== C4B63_4g350 (Putative glycogen synthase kinase 3), Trypanosoma cruzi ==

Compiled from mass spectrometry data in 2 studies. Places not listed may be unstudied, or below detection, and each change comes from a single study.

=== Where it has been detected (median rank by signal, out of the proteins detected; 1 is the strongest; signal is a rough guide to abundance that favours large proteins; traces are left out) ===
trypomastigotes [no. 570 of 2300 (1 study)]
cultured cells [no. 740 of 3200 (1 study)]
cultured cells (Trypanosoma cruzi with Rattus norvegicus) [no. 840 of 3100 (1 study)]